Oryza sativa Os12g0145100 protein (Os12g0145100) [A0A8J8Y174]

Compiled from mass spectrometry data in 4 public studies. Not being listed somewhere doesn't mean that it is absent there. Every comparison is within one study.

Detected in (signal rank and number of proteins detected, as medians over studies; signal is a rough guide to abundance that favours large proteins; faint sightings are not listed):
• seed — rank 560 of 6000 (1 study)
• leaf — rank 3000 of 7800 (3 studies, 2000 to 3000)

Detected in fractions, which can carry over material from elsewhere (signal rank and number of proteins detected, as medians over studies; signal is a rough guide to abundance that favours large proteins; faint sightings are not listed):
• mature grain, starch granules — rank 260 of 1200 (1 study)

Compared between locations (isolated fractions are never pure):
• seed vs leaf [Oryza sativa]: 5.3× higher (n=3)